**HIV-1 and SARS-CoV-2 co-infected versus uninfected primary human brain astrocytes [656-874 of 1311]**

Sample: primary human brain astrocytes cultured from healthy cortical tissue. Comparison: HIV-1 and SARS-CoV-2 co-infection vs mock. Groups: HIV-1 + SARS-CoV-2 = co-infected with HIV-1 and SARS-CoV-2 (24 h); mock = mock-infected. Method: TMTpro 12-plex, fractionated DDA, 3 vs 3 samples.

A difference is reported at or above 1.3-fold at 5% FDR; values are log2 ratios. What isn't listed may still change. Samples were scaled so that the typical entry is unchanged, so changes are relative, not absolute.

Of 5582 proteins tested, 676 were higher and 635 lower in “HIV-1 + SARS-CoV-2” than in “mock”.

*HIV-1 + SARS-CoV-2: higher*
* MPP1 (55 kDa erythrocyte membrane protein); +0.6, 3/3 agree
* LYAR (Cell growth-regulating nucleolar protein); +0.6, 3/3 agree
* HEXIM1 (Protein HEXIM1); +0.6, 3/3 agree
* DRAP1 (Dr1-associated corepressor); +0.6, 3/3 agree
* ISCA2 (Iron-sulfur cluster assembly 2 homolog, mitochondrial); +0.6, 3/3 agree
* C5orf22 (UPF0489 protein C5orf22); +0.6, 3/3 agree
* MYH6 (Myosin-6); +0.6, 3/3 agree
* SMARCC2 (SWI/SNF complex subunit SMARCC2); +0.6, 3/3 agree
* PRKCSH (Glucosidase 2 subunit beta); +0.6, 3/3 agree
* ERO1A (ERO1-like protein alpha); +0.6, 3/3 agree
* SRSF4 (Serine/arginine-rich splicing factor 4); +0.6, 3/3 agree
* GATD3B (Glutamine amidotransferase-like class 1 domain-containing protein 3B, mitochondrial); +0.6, 3/3 agree
* TIMM17B (Mitochondrial import inner membrane translocase subunit Tim17-B); +0.6, 3/3 agree
* CXCL1 (Growth-regulated alpha protein); +0.6, 3/3 agree
* MRPL42 (Large ribosomal subunit protein mL42); +0.6, 3/3 agree
* TMEM179B (Transmembrane protein 179B); +0.6, 3/3 agree
* TRA2B (Transformer-2 protein homolog beta); +0.6, 3/3 agree
* ZPR1 (Zinc finger protein ZPR1); +0.6, 3/3 agree
* CCDC51 (Mitochondrial potassium channel); +0.6, 3/3 agree
* SSB (Lupus La protein); +0.6, 3/3 agree
* MTRES1 (Mitochondrial transcription rescue factor 1); +0.6, 3/3 agree
* NAAA (N-acylethanolamine-hydrolyzing acid amidase); +0.6, 3/3 agree
* RPL37 (Large ribosomal subunit protein eL37); +0.6, 3/3 agree
* BRD4 (Bromodomain-containing protein 4); +0.6, 3/3 agree
* IGF2R (Cation-independent mannose-6-phosphate receptor); +0.6, 3/3 agree
* THRAP3 (Thyroid hormone receptor-associated protein 3); +0.6, 3/3 agree
* BAZ1B (Tyrosine-protein kinase BAZ1B); +0.6, 3/3 agree
* CISD2 (CDGSH iron-sulfur domain-containing protein 2); +0.6, 3/3 agree
* RNF2 (E3 ubiquitin-protein ligase RING2); +0.6, 3/3 agree
* GALNT5 (Polypeptide N-acetylgalactosaminyltransferase 5); +0.6, 3/3 agree
* DGLUCY (D-glutamate cyclase, mitochondrial); +0.6, 3/3 agree
* SLIRP (SRA stem-loop-interacting RNA-binding protein, mitochondrial); +0.6, 3/3 agree
* PINX1 (PIN2/TERF1-interacting telomerase inhibitor 1); +0.6, 3/3 agree
* PPP4R3B (Serine/threonine-protein phosphatase 4 regulatory subunit 3B); +0.6, 3/3 agree
* CORO1A (Coronin-1A); +0.6, 3/3 agree
* UBTF (Nucleolar transcription factor 1); +0.6, 3/3 agree
* C5orf24 (UPF0461 protein C5orf24); +0.6, 3/3 agree
* H1-2 (Histone H1.2); +0.6, 3/3 agree
* BCAM (Basal cell adhesion molecule); +0.6, 3/3 agree
* ECHDC3 (Enoyl-CoA hydratase domain-containing protein 3, mitochondrial); +0.6, 3/3 agree
* NUMA1 (Nuclear mitotic apparatus protein 1); +0.6, 3/3 agree
* GCLC (Glutamate--cysteine ligase catalytic subunit); +0.6, 3/3 agree
* CD2BP2 (CD2 antigen cytoplasmic tail-binding protein 2); +0.6, 3/3 agree
* PDCD6 (Programmed cell death protein 6); +0.6, 3/3 agree
* MXRA7 (Matrix-remodeling-associated protein 7); +0.6, 3/3 agree
* HNRNPH1 (Heterogeneous nuclear ribonucleoprotein H); +0.6, 3/3 agree
* PRDX2 (Peroxiredoxin-2); +0.6, 3/3 agree
* DNAJC6 (Auxilin); +0.6, 3/3 agree
* SNRPA (U1 small nuclear ribonucleoprotein A); +0.6, 3/3 agree
* TMED5 (Transmembrane emp24 domain-containing protein 5); +0.6, 3/3 agree
* MED15 (Mediator of RNA polymerase II transcription subunit 15); +0.6, 3/3 agree
* NOLC1 (Nucleolar and coiled-body phosphoprotein 1); +0.6, 3/3 agree
* RPRD1A (Regulation of nuclear pre-mRNA domain-containing protein 1A); +0.6, 3/3 agree
* COQ9 (Ubiquinone biosynthesis protein COQ9, mitochondrial); +0.6, 3/3 agree
* FDX1 (Adrenodoxin, mitochondrial); +0.6, 3/3 agree
* SUCLG2 (Succinate--CoA ligase [GDP-forming] subunit beta, mitochondrial); +0.5, 3/3 agree
* MANF (Mesencephalic astrocyte-derived neurotrophic factor); +0.5, 3/3 agree
* CBX5 (Chromobox protein homolog 5); +0.5, 3/3 agree
* CDK1 (Cyclin-dependent kinase 1); +0.5, 3/3 agree
* NELFCD (Negative elongation factor C/D); +0.5, 3/3 agree
* FABP5 (Fatty acid-binding protein 5); +0.5, 3/3 agree
* H1-0 (Histone H1.0); +0.5, 3/3 agree
* HTATSF1 (17S U2 SnRNP complex component HTATSF1); +0.5, 3/3 agree
* S100A6 (Protein S100-A6); +0.5, 3/3 agree
* PDK3 ([Pyruvate dehydrogenase (acetyl-transferring)] kinase isozyme 3, mitochondrial); +0.5, 3/3 agree
* CFDP1 (Craniofacial development protein 1); +0.5, 3/3 agree
* SF1 (Splicing factor 1); +0.5, 3/3 agree
* RCOR1 (REST corepressor 1); +0.5, 3/3 agree
* SF3A1 (Splicing factor 3A subunit 1); +0.5, 3/3 agree
* MPHOSPH10 (U3 small nucleolar ribonucleoprotein protein MPP10); +0.5, 3/3 agree
* RRP15 (RRP15-like protein); +0.5, 3/3 agree
* LETM1 (Mitochondrial proton/calcium exchanger protein); +0.5, 3/3 agree
* NOSIP (Nitric oxide synthase-interacting protein); +0.5, 3/3 agree
* GADD45GIP1 (Large ribosomal subunit protein mL64); +0.5, 3/3 agree
* MRPL34 (Large ribosomal subunit protein bL34m); +0.5, 3/3 agree
* SUMO4 (Small ubiquitin-related modifier 4); +0.5, 3/3 agree
* CLPX (ATP-dependent clpX-like chaperone, mitochondrial); +0.5, 3/3 agree
* EWSR1 (RNA-binding protein EWS); +0.5, 3/3 agree
* AFG3L2 (Mitochondrial inner membrane m-AAA protease component AFG3L2); +0.5, 3/3 agree
* GOLIM4 (Golgi integral membrane protein 4); +0.5, 3/3 agree
* NCBP2 (Nuclear cap-binding protein subunit 2); +0.5, 3/3 agree
* AKR1C2 (Aldo-keto reductase family 1 member C2); +0.5, 3/3 agree
* NDUFA2 (NADH dehydrogenase [ubiquinone] 1 alpha subcomplex subunit 2); +0.5, 3/3 agree
* DNMT1 (DNA (cytosine-5)-methyltransferase 1); +0.5, 3/3 agree
* TRIM28 (Transcription intermediary factor 1-beta); +0.5, 3/3 agree
* KATNA1 (Katanin p60 ATPase-containing subunit A1); +0.5, 3/3 agree
* SPPL2A (Signal peptide peptidase-like 2A); +0.5, 3/3 agree
* CTSF (Cathepsin F); +0.5, 3/3 agree
* RPRD1B (Regulation of nuclear pre-mRNA domain-containing protein 1B); +0.5, 3/3 agree
* VWDE (von Willebrand factor D and EGF domain-containing protein); +0.5, 3/3 agree
* DUT (Deoxyuridine 5'-triphosphate nucleotidohydrolase, mitochondrial); +0.5, 3/3 agree
* ZNF24 (Zinc finger protein 24); +0.5, 3/3 agree
* RPL36A (Large ribosomal subunit protein eL42); +0.5, 3/3 agree
* SNRPA1 (U2 small nuclear ribonucleoprotein A'); +0.5, 3/3 agree
* MRPL1 (Large ribosomal subunit protein uL1m); +0.5, 3/3 agree
* UHRF1 (E3 ubiquitin-protein ligase UHRF1); +0.5, 3/3 agree
* MRPL58 (Large ribosomal subunit protein mL62); +0.5, 3/3 agree
* PPM1G (Protein phosphatase 1G); +0.5, 3/3 agree
* NDUFS6 (NADH dehydrogenase [ubiquinone] iron-sulfur protein 6, mitochondrial); +0.5, 3/3 agree
* STK26 (Serine/threonine-protein kinase 26); +0.5, 3/3 agree
* VMA22 (Vacuolar ATPase assembly protein VMA22); +0.5, 3/3 agree
* CDC5L (Cell division cycle 5-like protein); +0.5, 3/3 agree
* IER3IP1 (Immediate early response 3-interacting protein 1); +0.5, 3/3 agree
* ENPP1 (Ectonucleotide pyrophosphatase/phosphodiesterase family member 1); +0.5, 3/3 agree
* MIA2 (Melanoma inhibitory activity protein 2); +0.5, 3/3 agree
* SSRP1 (FACT complex subunit SSRP1); +0.5, 3/3 agree
* SAP30BP (SAP30-binding protein); +0.5, 3/3 agree
* TCERG1 (Transcription elongation regulator 1); +0.5, 3/3 agree
* EAF1 (ELL-associated factor 1); +0.5, 3/3 agree

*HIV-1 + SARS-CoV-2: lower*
* LRATD2 (Protein LRATD2); -0.5, 3/3 agree
* ACTR3 (Actin-related protein 3); -0.5, 3/3 agree
* TWF1 (Twinfilin-1); -0.5, 3/3 agree
* IFIT5 (Interferon-induced protein with tetratricopeptide repeats 5); -0.5, 3/3 agree
* RMDN2 (Regulator of microtubule dynamics protein 2); -0.5, 3/3 agree
* VARS1 (Valine--tRNA ligase); -0.5, 3/3 agree
* EXOC4 (Exocyst complex component 4); -0.5, 3/3 agree
* ASMTL (Probable bifunctional dTTP/UTP pyrophosphatase/methyltransferase protein); -0.5, 3/3 agree
* HARS1 (Histidine--tRNA ligase, cytoplasmic); -0.5, 3/3 agree
* WDFY1 (WD repeat and FYVE domain-containing protein 1); -0.5, 3/3 agree
* COLGALT1 (Procollagen galactosyltransferase 1); -0.5, 3/3 agree
* PRUNE2 (Protein prune homolog 2); -0.5, 3/3 agree
* SLC27A1 (Long-chain fatty acid transport protein 1); -0.5, 3/3 agree
* SOAT1 (Sterol O-acyltransferase 1); -0.5, 3/3 agree
* CYCS (Cytochrome c); -0.5, 3/3 agree
* MVK (Mevalonate kinase); -0.5, 3/3 agree
* USP46 (Ubiquitin carboxyl-terminal hydrolase 46); -0.5, 3/3 agree
* RNPEP (Aminopeptidase B); -0.5, 3/3 agree
* MICALL1 (MICAL-like protein 1); -0.5, 3/3 agree
* CAPN2 (Calpain-2 catalytic subunit); -0.5, 3/3 agree
* CDC42EP3 (Cdc42 effector protein 3); -0.5, 3/3 agree
* EXOC2 (Exocyst complex component 2); -0.5, 3/3 agree
* MYORG (Myogenesis-regulating glycosidase); -0.5, 3/3 agree
* NCEH1 (Neutral cholesterol ester hydrolase 1); -0.5, 3/3 agree
* SKIC3 (Superkiller complex protein 3); -0.5, 3/3 agree
* ACTB (Actin, cytoplasmic 1); -0.5, 3/3 agree
* RPS7 (Small ribosomal subunit protein eS7); -0.5, 3/3 agree
* AP3B1 (AP-3 complex subunit beta-1); -0.5, 3/3 agree
* RSU1 (Ras suppressor protein 1); -0.5, 3/3 agree
* RAB11FIP5 (Rab11 family-interacting protein 5); -0.5, 3/3 agree
* ARSB (Arylsulfatase B); -0.5, 3/3 agree
* ARPC3 (Actin-related protein 2/3 complex subunit 3); -0.5, 3/3 agree
* NUTF2 (Nuclear transport factor 2); -0.5, 3/3 agree
* AP2S1 (AP-2 complex subunit sigma); -0.5, 3/3 agree
* PFKP (ATP-dependent 6-phosphofructokinase, platelet type); -0.5, 3/3 agree
* RAB22A (Ras-related protein Rab-22A); -0.5, 3/3 agree
* EBP (3-beta-hydroxysteroid-Delta(8),Delta(7)-isomerase); -0.5, 3/3 agree
* DPYSL3 (Dihydropyrimidinase-related protein 3); -0.5, 3/3 agree
* GNA11 (Guanine nucleotide-binding protein subunit alpha-11); -0.5, 3/3 agree
* LOXL2 (Lysyl oxidase homolog 2); -0.5, 3/3 agree
* RETSAT (All-trans-retinol 13,14-reductase); -0.5, 3/3 agree
* COPB2 (Coatomer subunit beta'); -0.5, 3/3 agree
* MOB3A (MOB kinase activator 3A); -0.5, 3/3 agree
* UGP2 (UTP--glucose-1-phosphate uridylyltransferase); -0.5, 3/3 agree
* RAB23 (Ras-related protein Rab-23); -0.5, 3/3 agree
* CORO2B (Coronin-2B); -0.5, 3/3 agree
* COPA (Coatomer subunit alpha); -0.5, 3/3 agree
* PGM2 (Phosphopentomutase); -0.5, 3/3 agree
* PCYOX1 (Prenylcysteine oxidase 1); -0.5, 3/3 agree
* CAPZA2 (F-actin-capping protein subunit alpha-2); -0.5, 3/3 agree
* ALG11 (GDP-Man:Man(3)GlcNAc(2)-PP-Dol alpha-1,2-mannosyltransferase); -0.5, 3/3 agree
* RFT1 (Man(5)GlcNAc(2)-PP-dolichol translocation protein RFT1); -0.5, 3/3 agree
* SPATS2L (SPATS2-like protein); -0.5, 3/3 agree
* DHRS7 (Dehydrogenase/reductase SDR family member 7); -0.5, 3/3 agree
* SPEG (Striated muscle preferentially expressed protein kinase); -0.5, 3/3 agree
* DPAGT1 (UDP-N-acetylglucosamine--dolichyl-phosphate N-acetylglucosaminephosphotransferase); -0.5, 3/3 agree
* PXDN (Peroxidasin homolog); -0.5, 3/3 agree
* PGLS (6-phosphogluconolactonase); -0.5, 3/3 agree
* TIGAR (Fructose-2,6-bisphosphatase TIGAR); -0.5, 3/3 agree
* VPS16 (Vacuolar protein sorting-associated protein 16 homolog); -0.5, 3/3 agree
* TEAD3 (Transcriptional enhancer factor TEF-5); -0.5, 3/3 agree
* RIPOR1 (Rho family-interacting cell polarization regulator 1); -0.5, 3/3 agree
* RAB32 (Ras-related protein Rab-32); -0.5, 3/3 agree
* ARF3 (ADP-ribosylation factor 3); -0.5, 3/3 agree
* MGST3 (Glutathione S-transferase 3, mitochondrial); -0.5, 3/3 agree
* ACOT7 (Cytosolic acyl coenzyme A thioester hydrolase); -0.5, 3/3 agree
* DDX3Y (ATP-dependent RNA helicase DDX3Y); -0.5, 3/3 agree
* HSPA12A (Heat shock 70 kDa protein 12A); -0.5, 3/3 agree
* GPI (Glucose-6-phosphate isomerase); -0.5, 3/3 agree
* RNH1 (Ribonuclease inhibitor); -0.5, 3/3 agree
* FARSB (Phenylalanine--tRNA ligase beta subunit); -0.5, 3/3 agree
* TRIM21 (E3 ubiquitin-protein ligase TRIM21); -0.5, 3/3 agree
* MCTS1 (Malignant T-cell-amplified sequence 1); -0.5, 3/3 agree
* MYH9 (Myosin-9); -0.5, 3/3 agree
* IGFBP5 (Insulin-like growth factor-binding protein 5); -0.5, 3/3 agree
* DNASE1L1 (Deoxyribonuclease-1-like 1); -0.5, 3/3 agree
* TAP2 (Antigen peptide transporter 2); -0.5, 3/3 agree
* ACTN4 (Alpha-actinin-4); -0.5, 3/3 agree
* PPIC (Peptidyl-prolyl cis-trans isomerase C); -0.5, 3/3 agree
* XPNPEP1 (Xaa-Pro aminopeptidase 1); -0.5, 3/3 agree
* ARFGAP1 (ADP-ribosylation factor GTPase-activating protein 1); -0.5, 3/3 agree
* LTBP1 (Latent-transforming growth factor beta-binding protein 1); -0.5, 3/3 agree
* PAFAH1B1 (Platelet-activating factor acetylhydrolase IB subunit beta); -0.5, 3/3 agree
* VPS29 (Vacuolar protein sorting-associated protein 29); -0.5, 3/3 agree
* YIF1B (Protein YIF1B); -0.5, 3/3 agree
* ALG1 (Chitobiosyldiphosphodolichol beta-mannosyltransferase); -0.5, 3/3 agree
* TPD52L1 (Tumor protein D53); -0.5, 3/3 agree
* FNDC3B (Fibronectin type III domain-containing protein 3B); -0.5, 3/3 agree
* ERI3 (ERI1 exoribonuclease 3); -0.5, 3/3 agree
* EFEMP2 (EGF-containing fibulin-like extracellular matrix protein 2); -0.5, 3/3 agree
* RASA3 (Ras GTPase-activating protein 3); -0.5, 3/3 agree
* ATP11B (Phospholipid-transporting ATPase IF); -0.5, 3/3 agree
* SLC9A7 (Sodium/hydrogen exchanger 7); -0.5, 3/3 agree
* DDOST (Dolichyl-diphosphooligosaccharide--protein glycosyltransferase 48 kDa subunit); -0.5, 3/3 agree
* SH3BP4 (SH3 domain-binding protein 4); -0.5, 3/3 agree
* LUZP1 (Leucine zipper protein 1); -0.5, 3/3 agree
* RAB6B (Ras-related protein Rab-6B); -0.5, 3/3 agree
* STRIP1 (Striatin-interacting protein 1); -0.5, 3/3 agree
* AP2A1 (AP-2 complex subunit alpha-1); -0.5, 3/3 agree
* SCYL2 (SCY1-like protein 2); -0.5, 3/3 agree
* GSDME (Gasdermin-E); -0.5, 3/3 agree
* AUP1 (Lipid droplet-regulating VLDL assembly factor AUP1); -0.5, 3/3 agree
* POTEJ (POTE ankyrin domain family member J); -0.5, 3/3 agree
* CARMIL1 (F-actin-uncapping protein LRRC16A); -0.5, 3/3 agree
* CSDE1 (Cold shock domain-containing protein E1); -0.5, 3/3 agree
* GLS (Glutaminase kidney isoform, mitochondrial); -0.5, 3/3 agree
* TRIP6 (Thyroid receptor-interacting protein 6); -0.5, 3/3 agree
* PLCD1 (1-phosphatidylinositol 4,5-bisphosphate phosphodiesterase delta-1); -0.5, 3/3 agree
* PPP1CB (Serine/threonine-protein phosphatase PP1-beta catalytic subunit); -0.5, 3/3 agree
* RPL3 (Large ribosomal subunit protein uL3); -0.5, 3/3 agree